## RuvB-like helicase (Ruvbl2), Rattus norvegicus

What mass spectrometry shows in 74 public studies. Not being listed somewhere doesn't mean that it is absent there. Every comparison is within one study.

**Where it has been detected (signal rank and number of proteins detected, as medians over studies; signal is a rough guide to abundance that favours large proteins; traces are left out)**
* heart primordium [no. 110 of 7200 (1 study)]
* spermatocytes [no. 91 of 4300 (1 study)]
* spermatids [no. 120 of 4200 (1 study)]
* primitive heart tube [no. 200 of 7100 (1 study)]
* ependymal cells [no. 100 of 1100 (1 study)]
* Sertoli cells [no. 340 of 4400 (1 study)]
* R28 cells [no. 380 of 4200 (1 study)]
* testis [no. 390 of 4400 (2 studies, 210 to 580)]
* thymus [no. 450 of 3800 (1 study)]
* oligodendrocyte precursor cells [no. 500 of 3400 (1 study)]
* neurointermediate lobe of pituitary [no. 800 of 7400 (2 studies)]
* prostate [no. 640 of 3900 (1 study)]
* astrocytes [no. 630 of 3700 (1 study)]
* lung [no. 930 of 7600 (2 studies, 720 to 1100)]
* cortical neurons [no. 690 of 3300 (2 studies, 490 to 890)]
* INS-1E cells [no. 950 of 6300 (2 studies, 660 to 1300)]
* bronchoalveolar lavage fluid [no. 270 of 470 (1 study)]
* PC12 cells [no. 790 of 3700 (2 studies, 540 to 1000)]
* RCS cells [no. 760 of 3400 (1 study)]
* INS-1 cells [no. 960 of 5000 (1 study)]
* cultured neuronal cells [no. 1100 of 6300 (1 study)]
* cardiomyocyte-neuron co-culture [no. 680 of 2500 (1 study)]
* NR8383 cells [no. 1100 of 6000 (1 study)]
* right atrium [no. 1100 of 5700 (1 study)]
* visual cortex [no. 680 of 1900 (1 study)]
* left atrium [no. 1200 of 5600 (1 study)]
* trigeminal ganglion [no. 1200 of 4800 (1 study)]
* skeletal muscle [no. 1000 of 3400 (1 study)]
* glomerulus [no. 1400 of 6200 (1 study)]
* right ventricle [no. 1300 of 5300 (1 study)]
* left ventricle [no. 1400 of 5400 (1 study)]
* atrial cardiomyocytes [no. 1300 of 4400 (1 study)]
* medial prefrontal cortex [no. 1300 of 4500 (1 study)]
* cerebellum molecular layer [no. 1500 of 5100 (1 study)]
* ovary [no. 1000 of 2400 (1 study)]
* hippocampus [no. 1400 of 4600 (8 studies, middle half 1200 to 1800)]
* kidney tubules [no. 1700 of 5900 (1 study)]
* cardiomyocytes [no. 1500 of 4000 (3 studies, 1000 to 1700)]
* colon [no. 1000 of 1800 (1 study)]
* cerebellar white matter [no. 1700 of 4900 (1 study)]
* bone marrow mesenchymal stromal cells [no. 2100 of 7300 (1 study)]
* kidney [no. 1900 of 6200 (4 studies, 1100 to 2400)]
* spinal cord [no. 2100 of 6700 (2 studies, 1400 to 2800)]
* medial amygdala [no. 1800 of 4500 (1 study)]
* liver [no. 1800 of 3700 (7 studies, 1000 to 2200)]
* nucleus accumbens [no. 2200 of 5900 (2 studies, 1800 to 2700)]
* heart left ventricle [no. 1800 of 3300 (4 studies, 1500 to 2000)]
* heart [no. 2100 of 4600 (5 studies, 1600 to 2500)]
* brain [no. 1900 of 3600 (4 studies, 1700 to 2000)]
* neocortex [no. 1900 of 3300 (1 study)]
* cardiac fibroblasts [no. 1800 of 2800 (1 study)]
* frontal cortex [no. 2900 of 5800 (2 studies, 2700 to 3200)]
* submandibular gland [no. 2900 of 4700 (1 study)]

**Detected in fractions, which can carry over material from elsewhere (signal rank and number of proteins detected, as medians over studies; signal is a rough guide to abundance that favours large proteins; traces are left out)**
* forebrain, nucleus [no. 180 of 850 (1 study)]
* INS-1E cells, membranes [no. 1000 of 9300 (1 study)]
* INS-1E cells, nucleus [no. 1300 of 9300 (1 study)]
* INS-1E cells, cytoplasm [no. 1100 of 6800 (1 study)]
* hippocampus, synaptoneurosomes [no. 900 of 3800 (1 study)]

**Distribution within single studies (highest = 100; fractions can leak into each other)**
* testis 100, lung 27, kidney 20, skeletal muscle 17
* testis 100, brain 29, kidney 27, liver 22

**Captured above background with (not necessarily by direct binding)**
* AKAP2 immunoprecipitation vs control IgG — anti-AKAP2 immunoprecipitations from primary rat cardiac fibroblasts — 4.1× (n=3)

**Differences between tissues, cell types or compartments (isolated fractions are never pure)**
* cardiac fibroblasts vs cardiomyocytes — Rattus norvegicus — 1.6× lower (n=3)
* defect callus with scaffold vs contralateral bone, diabetic rats, 21 days — femoral bone tissue of rats — 1.7× lower (n=4)
* testis vs kidney — Rattus norvegicus — 5.2× higher (n=4)
* testis vs liver — Rattus norvegicus — 3.7× higher (n=3)